## GTF3C6 General transcription factor 3C polypeptide 6 in Homo sapiens

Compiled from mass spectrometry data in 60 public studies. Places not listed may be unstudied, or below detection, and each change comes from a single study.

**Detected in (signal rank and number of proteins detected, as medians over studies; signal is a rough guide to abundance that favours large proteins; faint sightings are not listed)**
• OCI-AML2 cells: #360 of 2700 (1 study)
• Kasumi-1 cells: #960 of 3000 (1 study)
• SK-MEL-28 cells: #2000 of 11000 (1 study)
• OCI-AML3 cells: #1100 of 2900 (1 study)
• giant cell tumor of bone cells: #2500 of 7000 (1 study)
• osteosarcoma cells: #2700 of 7100 (1 study)
• BeWo b30 cells: #2100 of 4000 (1 study)
• bone marrow mesenchymal stem cells: #3200 of 7100 (1 study)
• PANC-1 cells: #3600 of 6800 (2 studies, 2500 to 4600)
• embryonic stem cells: #4500 of 9300 (2 studies, 3900 to 5100)
• SH-SY5Y cells: #4300 of 8500 (2 studies, 4100 to 4500)
• MDA-MB-231 cells: #4200 of 7800 (2 studies, 2500 to 6000)
• HEK293 cells: #4200 of 7700 (5 studies, 3600 to 5600)
• iPSC-derived cardiomyocytes: #4500 of 8600 (2 studies, 2400 to 6600)
• K562 cells: #4100 of 7000 (5 studies, 2100 to 5700)
• MEG-01 cells: #4400 of 7400 (1 study)
• osteoblasts: #4300 of 7100 (1 study)
• U2OS cells: #4600 of 8000 (1 study)
• HMy2.C1R cells: #4500 of 7700 (1 study)
• mesenchymal stem cells: #4100 of 6300 (1 study)
• SU.86.86 cells: #4700 of 7900 (1 study)
• TIG-3 cells: #4300 of 6700 (1 study)
• induced pluripotent stem cells: #4700 of 7900 (1 study)
• prostate cancer cells: #5300 of 9600 (1 study)
• HAP1 cells: #4300 of 6400 (3 studies, 3300 to 5800)
• MCF-7 cells: #4500 of 6700 (2 studies, 3700 to 5300)
• DLD-1 cells: #5300 of 9300 (2 studies, 4400 to 6200)
• embryoid bodies: #5300 of 9000 (1 study)
• SW620 cells: #5200 of 7900 (1 study)
• KYSE-270 cells: #5300 of 8300 (1 study)
• HFFF-TERT fibroblasts (Homo sapiens with Vaccinia virus): #5000 of 7200 (1 study)
• foreskin fibroblasts: #5700 of 9000 (1 study)
• JJN-3 cells: #5500 of 8400 (1 study)
• SW480 cells: #5400 of 7900 (1 study)
• head and neck squamous cell carcinoma tumor: #5900 of 9200 (1 study)
• T-REx-293 cells: #5900 of 8900 (1 study)
• A549 cells: #5800 of 8600 (2 studies, 5500 to 6200)
• NCI-H929 cells: #5900 of 8500 (1 study)
• iPSC-derived macrophages: #6400 of 9100 (1 study)
• Merkel cell carcinoma xenograft tumor (Homo sapiens with Mus musculus): #6900 of 11000 (1 study)

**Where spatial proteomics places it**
• nucleus: NCI-H1568 cells, NCI-H1975 cells, NCI-H2009 cells, NCI-H727 cells, HEK293 cells

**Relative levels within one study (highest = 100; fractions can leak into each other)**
• BT-20 cells 100, HCC1419 cells 94, MCF7 cells 93, CAL-51 cells 87, down to T47D cells 55
• HEK293T cells 100, Jurkat cells 82, SK-N-AS cells 54, CAL-33 cells 19
• PANC-1 cells 100, Panc 10.05 cells 34, HPAC cells 15, MIA PaCa-2 cells 11, down to AsPC-1 cells 5

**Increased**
• human HEK293T cells | chronic heat stress 39 °C for 1 day vs 37 °C, Hsp90α knockout | 2.1x (n=3)
• human HEK293T cells | chronic heat stress 39 °C for 4 days vs 37 °C, Hsp90α knockout | 3.2x (n=3)
• human induced pluripotent stem cells 201B7 vs human dermal fibroblasts HDF1388 in culture | iPSC 201B7 vs parental dermal fibroblasts | 2.7x (n=3)
• human MCF-7 breast cancer cells FACS-sorted from 3D spheroids | co-culture with neural progenitor cells vs spheroids alone | 1.3x (n=4)
• human OV231 ovarian cancer cells | wheldone (1 µM, 24 h) vs DMSO | 1.6x (n=3)
• human OV81.2 ovarian cancer cells | wheldone (1 µM, 24 h) vs DMSO | 1.6x (n=3)
• human PaTu-8988T pancreatic cancer cells | 5 uM brequinar (24 h) vs DMSO | 1.4x (n=3)
• human U251 glioblastoma cells under continuous temozolomide treatment | temozolomide for 6 days vs untreated | 1.6x (n=5)

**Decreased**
• cultured human cells | Toxoplasma gondii infection vs uninfected | quantified only in uninfected (n=6)
• human HMC3 microglial cells | Torin2 (24 h) vs DMSO | 1.7x (n=3)
• human KOLF2.1J iPSCs differentiated into neurons in culture | day 7 of neuronal differentiation vs undifferentiated iPSCs | 1.6x (n=5)
• human KOLF2.1J iPSCs differentiated into neurons in culture | day 10 of neuronal differentiation vs undifferentiated iPSCs | 1.6x (n=5)
• human KOLF2.1J iPSCs differentiated into neurons in culture | day 14 of neuronal differentiation vs undifferentiated iPSCs | 2.8x (n=5)
• human Ff-I01 iPSCs differentiated into hepatocyte-like cells in 2D culture | day 4 of differentiation vs day 0 iPSCs | 2x (n=2)
• human Ff-I01 iPSCs differentiated into hepatocyte-like cells in 2D culture | day 11 of differentiation vs day 0 iPSCs | 1.4x (n=3)
• human Ff-I01 iPSCs differentiated into hepatocyte-like cells in 2D culture | day 13 of differentiation vs day 0 iPSCs | 2x (n=3)
• human Ff-I01 iPSCs differentiated into hepatocyte-like cells in 2D culture | day 17 of differentiation vs day 0 iPSCs | 2.8x (n=2)
• human Ff-I01 iPSCs differentiated into hepatocyte-like cells in 2D culture | day 21 of differentiation vs day 0 iPSCs | 3.7x (n=3)
• human MDA-MB-231 breast cancer cells | palbociclib (7 days) vs DMSO, in serum-containing medium | 2.3x (n=2)
• human MDA-MB-231 breast cancer cells | palbociclib (7 days) vs DMSO, serum-free medium for the last 24 h | 2x (n=3)
• human PC3 cells | compound T (48 h) vs DMSO | 1.5x (n=3)

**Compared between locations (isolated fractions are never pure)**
• Homo sapiens HEK293F cells | nuclear fraction vs cytoplasmic fraction | 4.1x higher (n=4)